== Homo sapiens DVL1, Segment polarity protein dishevelled homolog DVL-1 ==

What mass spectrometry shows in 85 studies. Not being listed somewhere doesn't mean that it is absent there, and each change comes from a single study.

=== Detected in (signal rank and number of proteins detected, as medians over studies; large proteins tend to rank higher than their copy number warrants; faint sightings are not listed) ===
cultured breast cell line | #1800 of 6900 (1 study)
bronchial epithelial cells | #2100 of 5500 (1 study)
bronchial epithelial cells (Homo sapiens with Severe acute respiratory syndrome coronavirus 2) | #2100 of 5400 (1 study)
bronchial epithelial cells (Homo sapiens with Severe acute respiratory syndrome-related coronavirus) | #2100 of 5400 (1 study)
urothelial cells (Homo sapiens with BK polyomavirus) | #2700 of 7500 (1 study)
HUVEC-CS cells | #2400 of 5900 (1 study)
urothelial cells | #2700 of 7500 (1 study)
aortic smooth muscle cells | #2900 of 5300 (1 study)
HEK293 cells | #3800 of 8200 (5 studies, 2400 to 6100)
organotypic epidermis | #3500 of 6700 (1 study)
HAP1 cells | #3900 of 8600 (3 studies, 1300 to 5800)
HT-29 cells | #4200 of 9400 (2 studies, 4100 to 4300)
iPSC-derived cortical neurons | #3000 of 4600 (1 study)
PANC-1 cells | #3900 of 7800 (3 studies, 2600 to 4800)
Flp-In T-REx 293 cells | #4100 of 8300 (1 study)
iPSC-derived neurons | #4000 of 8200 (2 studies, 3300 to 4700)
SUM159PT cells | #3700 of 6800 (2 studies, 3000 to 4400)
HEK293T cells | #4200 of 8500 (5 studies, 3500 to 4900)
induced neurons | #4100 of 7600 (3 studies, 3600 to 5000)
renal proximal tubular epithelial cells | #4100 of 7500 (1 study)
HCT116 cells | #4100 of 7500 (6 studies, 3700 to 5400)
prefrontal cortex | #4500 of 8500 (1 study)
renal proximal tubular epithelial cells (Homo sapiens with BK polyomavirus) | #4300 of 7500 (1 study)
lymphoma cell lines | #4700 of 9100 (1 study)
medulloblastoma | #4500 of 8200 (1 study)
medulloblastoma tumor | #4500 of 8300 (1 study)
trophectoderm-like cells | #4800 of 8600 (1 study)
EBC-1 cells | #4400 of 7100 (1 study)
A549 cells | #5000 of 8500 (2 studies, 4600 to 5400)
PC-3 cells | #5000 of 8300 (2 studies, 4800 to 5200)
LNCaP cells | #5100 of 8800 (1 study)
Huh7 cells | #4700 of 7200 (1 study)
HaCaT cells (Homo sapiens with Human alphaherpesvirus 1) | #4500 of 6600 (1 study)
MDA-MB-231 cells | #5400 of 9300 (4 studies, 2300 to 6100)
DLD-1 cells | #5400 of 9300 (2 studies, 4600 to 6200)
D283 Med cells | #5500 of 9600 (1 study)
MCF10A cells | #4900 of 7400 (3 studies, 3300 to 4900)
U2OS cells | #5600 of 9300 (2 studies, 5500 to 5600)
cholangiocytes | #5000 of 7500 (1 study)
induced pluripotent stem cells | #5300 of 8000 (2 studies, 5200 to 5300)
HepG2 cells | #5400 of 8200 (3 studies, 5100 to 5700)
iPSC-derived macrophages | #5900 of 9100 (1 study)
PSN1 cells | #5900 of 8900 (1 study)
prostate cancer cells | #6200 of 9600 (1 study)
iPSC-derived cardiomyocytes | #6700 of 11000 (1 study)
SK-MEL-28 cells | #6700 of 11000 (1 study)
colorectal tumor | #6500 of 10000 (1 study)
Merkel cell carcinoma xenograft tumor (Homo sapiens with Mus musculus) | #6800 of 11000 (1 study)
LS180 cells | #7100 of 11000 (1 study)
MDA-MB-468 cells | #7400 of 11000 (1 study)

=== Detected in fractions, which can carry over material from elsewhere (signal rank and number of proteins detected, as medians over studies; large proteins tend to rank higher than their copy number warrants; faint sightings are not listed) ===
angular gyrus, sarkosyl-insoluble fraction | #1500 of 7500 (1 study)

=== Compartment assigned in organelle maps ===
cytosol, including cytoskeleton | HCC827 cells
mitochondrial membrane (UniProt gives cell membrane and cytoplasm) | MCF7 cells
cytosol | HEK293 cells
plasma membrane | iNeurons

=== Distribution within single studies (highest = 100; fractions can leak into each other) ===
bone cancer cell lines 100, pleura cancer cell lines 68, thyroid cancer cells 64, prostate cancer cell lines 61, down to breast cancer cell lines 41
HCC1954 cells 100, HCC1187 cells 91, HCC70 cells 82, BT-549 cells 66, down to LCC2 cells 43
MDA-MB-157 cells 100, SUM149PT cells 70, CAL-51 cells 64, HCC1143 cells 61, down to T47D cells 40
MDA-MB-231 cells 100, HCC2157 cells 90, BT-549 cells 80, SUM185PE cells 69, down to HCC1937 cells 52

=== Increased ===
human hiPSC-derived Ngn2-induced neurons vs human hiPSCs | Ngn2-induced neurons (18 days) vs hiPSCs | 5.3× (n=2)
H9 human embryonic stem cells differentiating into induced neurons by NGN2 induction | day 8 vs day 0 of neuronal differentiation | 1.4× (n=2)
H9 human embryonic stem cells differentiating into induced neurons by NGN2 induction | day 10 vs day 0 of neuronal differentiation | 1.7× (n=2)
H9 human embryonic stem cells differentiating into induced neurons by NGN2 induction | day 12 vs day 0 of neuronal differentiation | 2.1× (n=2)
human iPSC-derived cells carrying doxycycline-inducible NGN2, cultured feeder-free | day 7 of neuronal induction vs undifferentiated iPSCs | 1.9× (n=3)
human iPSC-derived cells carrying doxycycline-inducible NGN2, cultured feeder-free | day 14 of neuronal induction vs undifferentiated iPSCs | 2.2× (n=3)
human KOLF2.1J iPSCs differentiated into neurons in culture | day 7 of neuronal differentiation vs undifferentiated iPSCs | 1.6× (n=5)
human KOLF2.1J iPSCs differentiated into neurons in culture | day 10 of neuronal differentiation vs undifferentiated iPSCs | 2.2× (n=5)
human KOLF2.1J iPSCs differentiated into neurons in culture | day 14 of neuronal differentiation vs undifferentiated iPSCs | 2.3× (n=5)
human KOLF2.1J iPSCs differentiated into neurons in culture | day 21 of neuronal differentiation vs undifferentiated iPSCs | 1.9× (n=5)
human KGN granulosa tumor cells | PUM2 siRNA vs non-targeting siRNA | 1.5× (n=3)

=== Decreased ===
cultured human cells | covalent PIN1 inhibitor CL41 vs DMSO | 1.4× (n=2)
cultured human cells | covalent PIN1 inhibitor CL71 vs DMSO | 1.5× (n=2)
laser-microdissected epithelial cells from human fallopian tube lesions and high-grade serous carcinoma | invasive carcinoma vs FOXJ1-negative epithelium | 1.5× (n=6)
human HEK293T cells | MG132 vs DMSO in complete medium | 2.2× (n=4)
induced hepatocytes differentiated from human iPSCs in culture vs human induced pluripotent stem cells | induced hepatocytes vs iPSCs, both control | quantified only in iPSC control (n=5)
human LNCaP cells | compound T (48 h) vs DMSO | 1.8× (n=3)
human NB1 neuroblastoma cells | ALKAL2 with lorlatinib vs ALKAL2 alone, 24 h | 1.7× (n=2)
human PC3 cells | compound T (48 h) vs DMSO | 2.2× (n=3)
in vitro differentiated human SGBS adipocytes | rosiglitazone vs DMSO (4 days) | 1.5× (n=4)
human SU-DHL-6 diffuse large B cell lymphoma cells | DOT1L inhibitor plus EZH2 inhibitor vs DMSO | 1.5× (n=4)
tissue-engineered human veins | reconditioning with whole blood vs decellularized | 1.3× (n=15)

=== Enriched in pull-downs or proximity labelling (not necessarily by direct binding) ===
streptavidin pull-downs of biotinylated proteins from human AD-293 cells transiently expressing BirA* fusions, grown with biotin | BirA*-TLK2 pull-down vs BirA* alone | 4.8× (n=9)
streptavidin pull-downs of biotinylated proteins from human AD-293 cells transiently expressing BirA* fusions, grown with biotin | BirA*-TLK1 pull-down vs BirA* alone | quantified only in TLK1 bait (n=3)
NeutrAvidin pull-downs of biotinylated proteins from human HEK293T cells expressing mitochondria-targeted BioID2 fusions | active ARL5B (Q70L) bait vs BioID2 alone | 3× (n=3)
BioID1 streptavidin pull-downs from human HEK293T cells | BioID1-LRRK2 pull-down vs BioID1 tag alone | 5.1× (n=8)
BioID2 streptavidin pull-downs from human HEK293T cells | BioID2-LRRK2 pull-down vs BioID2 tag alone | 7.4× (n=9)

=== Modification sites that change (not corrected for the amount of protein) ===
S115 phosphorylation (O14640): human ML-1 cells | 10% serum (10 min) vs untreated | 1.6× higher (n=4)
S119 phosphorylation (O14640): human ML-1 cells | 10% serum (10 min) vs untreated | 1.6× higher (n=4)
S51 phosphorylation (O14640): human BT-474 cells | 10% serum (10 min) vs untreated | 2.8× lower (n=4)
S51 phosphorylation (O14640): human cardiac myocytes (HCM) in culture | 10% serum (10 min) vs untreated | 2.3× lower (n=4)
S51 phosphorylation (O14640): human DLD-1 cells | 10% serum (10 min) vs untreated | 3× lower (n=4)
S51 phosphorylation (O14640): human HaCaT cells | 10% serum (10 min) vs untreated | 1.9× lower (n=4)
S51 phosphorylation (O14640): human ML-1 cells | 10% serum (10 min) vs untreated | 2.6× lower (n=4)
S625 phosphorylation (O14640): human HEK293 cells | 14H SGK inhibitor vs DMSO, both with IGF1 | 1.4× higher (n=3)
S676 phosphorylation (O14640): human cardiac myocytes (HCM) in culture | 10% serum (10 min) vs untreated | 5.8× lower (n=4)
S676 phosphorylation (O14640): human PANC-1 pancreatic carcinoma cells | vvDD-IL2 vaccinia virus infection vs mock | 1.6× lower (n=4)
S679 phosphorylation (O14640): human cardiac myocytes (HCM) in culture | 10% serum (10 min) vs untreated | 50× lower (n=4)
S679 phosphorylation (O14640): human HCT116 cells | Salmonella infection for 2 h vs 30 min | 1.6× higher (n=3)
T674 phosphorylation (O14640): human cardiac myocytes (HCM) in culture | 10% serum (10 min) vs untreated | 5.4× lower (n=4)